Bulk brain proteome of mice expressing TurboID in parvalbumin interneurons [1-209 of 2717]

These are whole-brain lysates taken before streptavidin enrichment. They come from Rosa26-TurboID mice in which a virus carrying Cre under a parvalbumin-interneuron enhancer switched on biotin ligase expression in fast-spiking PV interneurons. Both wild-type and 5xFAD mice are included. 5xFAD mice carry mutant human APP and PSEN1 transgenes and develop early amyloid-beta pathology. Because only a small share of brain cells express TurboID, this lysate reflects the whole tissue rather than PV interneurons.

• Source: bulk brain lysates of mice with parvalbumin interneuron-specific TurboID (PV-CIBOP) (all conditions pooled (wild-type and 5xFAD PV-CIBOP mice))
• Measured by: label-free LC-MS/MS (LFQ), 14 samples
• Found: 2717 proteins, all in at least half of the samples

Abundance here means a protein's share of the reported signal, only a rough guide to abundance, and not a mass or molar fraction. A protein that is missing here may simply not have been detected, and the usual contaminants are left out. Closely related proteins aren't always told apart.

Tuba1a/Tuba3a (Tubulin alpha-1A chain): 3.2%; Tubb4b (Tubulin beta-4B chain): 2.3%; Actg1 (Actin, cytoplasmic 2): 2.3%; Gapdh (Glyceraldehyde-3-phosphate dehydrogenase): 1.8%; Atp1a2 (Sodium/potassium-transporting ATPase subunit alpha-2): 1.7%; Dpysl2 (Dihydropyrimidinase-related protein 2): 1.5%; Cltc (Clathrin heavy chain 1): 1.4%; Ckb (Creatine kinase B-type): 1.4%; Atp5f1a (ATP synthase F(1) complex subunit alpha, mitochondrial): 1.3%; Atp5f1b (ATP synthase F(1) complex catalytic subunit beta, mitochondrial): 1.3%; Atp1a3 (Sodium/potassium-transporting ATPase subunit alpha-3): 1.3%; Sptan1 (Spectrin alpha chain, non-erythrocytic 1): 1.2%; Hspa8 (Heat shock cognate 71 kDa protein): 1.1%; Pkm (Pyruvate kinase PKM): 1%; Calm3/Calml3 (Calmodulin-3): 0.96%; Aldoa (Fructose-bisphosphate aldolase A): 0.89%; Mdh2 (Malate dehydrogenase, mitochondrial): 0.88%.
Mbp (Myelin basic protein): 0.85%; Sptbn1 (Spectrin beta chain, non-erythrocytic 1): 0.74%; Syn1 (Synapsin-1): 0.74%; Stxbp1 (Syntaxin-binding protein 1): 0.73%; Ywhaz (14-3-3 protein zeta/delta): 0.72%; Slc25a4 (ADP/ATP translocase 1): 0.7%; Gnao1 (Guanine nucleotide-binding protein G(o) subunit alpha): 0.69%; Ywhae (14-3-3 protein epsilon): 0.67%; Aco2 (Aconitate hydratase, mitochondrial): 0.65%; Nsf (Vesicle-fusing ATPase): 0.6%; Hsp90aa1 (Heat shock protein HSP 90-alpha): 0.57%; Camk2a (Calcium/calmodulin-dependent protein kinase type II subunit alpha): 0.56%; Dnm1 (Dynamin-1): 0.55%; Mdh1 (Malate dehydrogenase, cytoplasmic): 0.53%; Ppia (Peptidyl-prolyl cis-trans isomerase A): 0.53%; Hk1 (Hexokinase-1): 0.52%; Slc1a2 (Excitatory amino acid transporter 2): 0.51%.
Eno1 (Alpha-enolase): 0.5%; Camk2b (Calcium/calmodulin-dependent protein kinase type II subunit beta): 0.49%; Got2 (Aspartate aminotransferase, mitochondrial): 0.48%; Atp1b1 (Sodium/potassium-transporting ATPase subunit beta-1): 0.46%; Cfl1 (Cofilin-1): 0.46%; Plp1 (Myelin proteolipid protein): 0.45%; Tubb2a (Tubulin beta-2A chain): 0.44%; Map2 (Microtubule-associated protein 2): 0.43%; Tubb5 (Tubulin beta-5 chain): 0.43%; Atp1a1 (Sodium/potassium-transporting ATPase subunit alpha-1): 0.42%; Gnb1 (Guanine nucleotide-binding protein G(I)/G(S)/G(T) subunit beta-1): 0.42%; Basp1 (Brain acid soluble protein 1): 0.41%; Map1a (Microtubule-associated protein 1A): 0.36%; Dync1h1 (Cytoplasmic dynein 1 heavy chain 1): 0.36%; Hist1h2bp/H2bc12/H2bc4/… (Histone H2B type 1-P): 0.36%; Got1 (Aspartate aminotransferase, cytoplasmic): 0.35%; Syt1 (Synaptotagmin-1): 0.34%.
Uchl1 (Ubiquitin carboxyl-terminal hydrolase isozyme L1): 0.34%; Pgk1 (Phosphoglycerate kinase 1): 0.34%; Vdac1 (Non-selective voltage-gated ion channel VDAC1): 0.33%; Snca (Alpha-synuclein): 0.33%; Cnp (2',3'-cyclic-nucleotide 3'-phosphodiesterase): 0.33%; Tpi1 (Triosephosphate isomerase): 0.33%; Eef1a2 (Elongation factor 1-alpha 2): 0.33%; Nefm (Neurofilament medium polypeptide): 0.33%; Glul (Glutamine synthetase): 0.33%; Gpi (Glucose-6-phosphate isomerase): 0.32%; Ldhb (L-lactate dehydrogenase B chain): 0.32%; Ank2 (Ankyrin-2): 0.31%; Atp6v1a (V-type proton ATPase catalytic subunit A): 0.31%; Atp6v1b2 (V-type proton ATPase subunit B, brain isoform): 0.3%; Syn2 (Synapsin-2): 0.3%; Thy1 (Thy-1 membrane glycoprotein): 0.3%; Tuba4a (Tubulin alpha-4A chain): 0.3%.
Ywhag (14-3-3 protein gamma): 0.3%; Pebp1 (Phosphatidylethanolamine-binding protein 1): 0.29%; Ckmt1 (Creatine kinase U-type, mitochondrial): 0.29%; Actc1/Acta1 (Actin, alpha cardiac muscle 1): 0.28%; Sptbn2 (Spectrin beta chain): 0.27%; Hspd1 (60 kDa heat shock protein, mitochondrial): 0.26%; Tubb3 (Tubulin beta-3 chain): 0.26%; Ppp3ca (Protein phosphatase 3 catalytic subunit alpha): 0.25%; Hsp90ab1 (Heat shock protein HSP 90-beta): 0.25%; Ap2b1 (AP-2 complex subunit beta): 0.24%; Gdi1 (Rab GDP dissociation inhibitor alpha): 0.24%; Tuba1b (Tubulin alpha-1B chain): 0.23%; Alb (Albumin): 0.23%; Ina (Alpha-internexin): 0.23%; Stx1b (Syntaxin-1B): 0.23%; Atp2b2 (Plasma membrane calcium-transporting ATPase 2): 0.22%; Atp6v0a1 (V-type proton ATPase 116 kDa subunit a 1): 0.22%.
Nefl (Neurofilament light polypeptide): 0.22%; Sncb (Beta-synuclein): 0.21%; Uqcrc2 (Cytochrome b-c1 complex subunit 2, mitochondrial): 0.21%; Glud1 (Glutamate dehydrogenase 1, mitochondrial): 0.21%; Cs (Citrate synthase, mitochondrial): 0.21%; Pgam1 (Phosphoglycerate mutase 1): 0.21%; Map6 (Microtubule-associated protein 6): 0.21%; Ncam1 (Neural cell adhesion molecule 1): 0.2%; Ldha (L-lactate dehydrogenase A chain): 0.2%; Rab3a (Ras-related protein Rab-3A): 0.2%; Hnrnpa2b1 (Heterogeneous nuclear ribonucleoproteins A2/B1): 0.19%; Uqcrc1 (Cytochrome b-c1 complex subunit 1, mitochondrial): 0.19%; Trim28 (Transcription intermediary factor 1-beta): 0.19%; Gpm6a (Neuronal membrane glycoprotein M6-a): 0.19%; Idh3a (Isocitrate dehydrogenase [NAD] subunit alpha, mitochondrial): 0.19%; Plec (Plectin): 0.18%; Slc25a3 (Solute carrier family 25 member 3): 0.18%.
Snap25 (Synaptosomal-associated protein 25): 0.18%; H2az2/H2az1 (Histone H2A.V): 0.18%; Ywhah (14-3-3 protein eta): 0.18%; Aldoc (Fructose-bisphosphate aldolase C): 0.17%; Septin5 (Septin): 0.17%; Septin7 (Septin-7): 0.17%; Crmp1 (Dihydropyrimidinase-related protein 1): 0.17%; Rps27a (Ubiquitin-ribosomal protein eS31 fusion protein): 0.17%; Ap2a1 (AP-2 complex subunit alpha-1): 0.17%; Map1b (Microtubule-associated protein 1B): 0.17%; Rab6b (Ras-related protein Rab-6B): 0.17%; Prdx5 (Peroxiredoxin-5, mitochondrial): 0.16%; Pfkm (ATP-dependent 6-phosphofructokinase, muscle type): 0.16%; Nme2 (Nucleoside diphosphate kinase B): 0.16%; Vamp2 (Vesicle-associated membrane protein 2): 0.15%; Pdhb (Pyruvate dehydrogenase E1 component subunit beta, mitochondrial): 0.15%; Prdx6 (Peroxiredoxin-6): 0.15%.
Slc25a12 (Electrogenic aspartate/glutamate antiporter SLC25A12, mitochondrial): 0.15%; Uba1 (Ubiquitin-like modifier-activating enzyme 1): 0.15%; Sh3gl2 (Endophilin-A1): 0.15%; Vsnl1 (Visinin-like protein 1): 0.15%; Stx1a (Syntaxin-1A): 0.15%; Bsn (Protein bassoon): 0.15%; Pacsin1 (Protein kinase C and casein kinase substrate in neurons protein 1): 0.15%; Slc25a5 (ADP/ATP translocase 2): 0.14%; Atp2b1 (Plasma membrane calcium-transporting ATPase 1): 0.14%; Wdr1 (WD repeat-containing protein 1): 0.14%; Arf5 (ADP-ribosylation factor 5): 0.14%; Atp2a2 (Sarcoplasmic/endoplasmic reticulum calcium ATPase 2): 0.14%; Ndufs1 (NADH-ubiquinone oxidoreductase 75 kDa subunit, mitochondrial): 0.14%; Atp5f1c (ATP synthase F(1) complex subunit gamma, mitochondrial): 0.14%; Mapt (Microtubule-associated protein tau): 0.14%; Napb (Beta-soluble NSF attachment protein): 0.14%; Prdx2 (Peroxiredoxin-2): 0.14%.
Atp5pd (ATP synthase peripheral stalk subunit d, mitochondrial): 0.14%; Gda (Guanine deaminase): 0.14%; Pygb (Glycogen phosphorylase, brain form): 0.14%; Slc1a3 (Excitatory amino acid transporter 1): 0.13%; Tubb4a (Tubulin beta-4A chain): 0.13%; Myh10 (Myosin-10): 0.13%; Synj1 (Synaptojanin-1): 0.13%; Amph (Amphiphysin): 0.13%; Ppp2r1a (Serine/threonine-protein phosphatase 2A 65 kDa regulatory subunit A alpha isoform): 0.13%; Epb41l3 (Band 4.1-like protein 3): 0.13%; Cntn1 (Contactin-1): 0.13%; Vcp (Transitional endoplasmic reticulum ATPase): 0.13%; Cycs (Cytochrome c, somatic): 0.13%; Prdx1 (Peroxiredoxin-1): 0.12%; Cox4i1 (Cytochrome c oxidase subunit 4 isoform 1, mitochondrial): 0.12%; Actn4 (Alpha-actinin-4): 0.12%; Pdha1 (Pyruvate dehydrogenase E1 component subunit alpha, somatic form, mitochondrial): 0.12%.
Ppp3r1 (Calcineurin subunit B type 1): 0.12%; Abat (4-aminobutyrate aminotransferase, mitochondrial): 0.12%; Sucla2 (Succinate--CoA ligase [ADP-forming] subunit beta, mitochondrial): 0.11%; Snap91 (Clathrin coat assembly protein AP180): 0.11%; Gnb2 (Guanine nucleotide-binding protein G(I)/G(S)/G(T) subunit beta-2): 0.11%; Gstp1/Gstp2 (Glutathione S-transferase P 1): 0.11%; Atp6v1e1 (V-type proton ATPase subunit E 1): 0.11%; Dmxl2 (DmX-like protein 2): 0.11%; Atp6v0d1 (V-type proton ATPase subunit d 1): 0.11%; Immt (MICOS complex subunit Mic60): 0.11%; Fscn1 (Fascin): 0.11%; Cox6a1 (Cytochrome c oxidase subunit 6A1, mitochondrial): 0.11%; Tnr (Tenascin-R): 0.11%; Ap2m1 (AP-2 complex subunit mu): 0.11%; Septin11 (Septin-11): 0.11%; Tppp (Tubulin polymerization-promoting protein): 0.11%; Hnrnpa3 (Heterogeneous nuclear ribonucleoprotein A3): 0.11%.
Rtn3 (Reticulon-3): 0.11%; Ywhab (14-3-3 protein beta/alpha): 0.11%; Ncdn (Neurochondrin): 0.11%; Sdha (Succinate dehydrogenase [ubiquinone] flavoprotein subunit, mitochondrial): 0.1%; Ogdh (2-oxoglutarate dehydrogenase complex component E1): 0.1%; Calr (Calreticulin): 0.1%; Vdac2 (Non-selective voltage-gated ion channel VDAC2): 0.1%; Eno2 (Gamma-enolase): 0.1%; Slc12a5 (Solute carrier family 12 member 5): 0.1%; Hspe1 (10 kDa heat shock protein, mitochondrial): 0.1%; Tpm3 (Tropomyosin 3, gamma): 0.1%; Hnrnpk (Heterogeneous nuclear ribonucleoprotein K): 0.098%; Add1 (Alpha-adducin): 0.098%; Rtn1 (Reticulon-1): 0.097%; Ca2 (Carbonic anhydrase 2): 0.096%; Eef2 (Elongation factor 2): 0.095%; Dlat (Dihydrolipoyllysine-residue acetyltransferase component of pyruvate dehydrogenase complex, mitochondrial): 0.094%.
Ap2a2 (AP-2 complex subunit alpha-2): 0.094%; Atp5po (ATP synthase peripheral stalk subunit OSCP, mitochondrial): 0.093%; Atp5pf (ATP synthase peripheral stalk subunit F6, mitochondrial): 0.093%; Gls (Glutaminase kidney isoform, mitochondrial): 0.092%; Idh3b (Isocitrate dehydrogenase [NAD] subunit, mitochondrial): 0.091%; Dlg4 (Disks large homolog 4): 0.091%; Myo5a (Unconventional myosin-Va): 0.091%; Npepps (Puromycin-sensitive aminopeptidase): 0.091%; Ndufa4 (Cytochrome c oxidase subunit NDUFA4): 0.09%; Hspa9 (Stress-70 protein, mitochondrial): 0.09%; Syp (Synaptophysin): 0.089%; Cox5a (Cytochrome c oxidase subunit 5A, mitochondrial): 0.089%; Cadps (Calcium-dependent secretion activator 1): 0.088%; Cand1 (Cullin-associated NEDD8-dissociated protein 1): 0.088%; Capza2 (F-actin-capping protein subunit alpha-2): 0.087%; Actn1 (F-actin cross-linking protein): 0.087%; Sv2a (Synaptic vesicle glycoprotein 2A): 0.086%.
Syngap1 (SynGAP alpha2 isoform): 0.086%; Sfxn3 (Sideroflexin-3): 0.086%; Camkv (CaM kinase-like vesicle-associated protein): 0.086%; Stip1 (Stress-induced-phosphoprotein 1): 0.086%; Pdia3 (Protein disulfide-isomerase A3): 0.086%.

The most abundant proteins are the familiar bulk brain set: tubulins, actin, glycolytic enzymes, creatine kinase B, mitochondrial ATP synthase subunits and neuronal Na+/K+-ATPase. Glial contributions are evident from myelin basic protein and proteolipid protein, and from the astrocytic Atp1a2 and glutamate transporter Slc1a2. Values are each protein's share of the total measured intensity, not absolute amounts.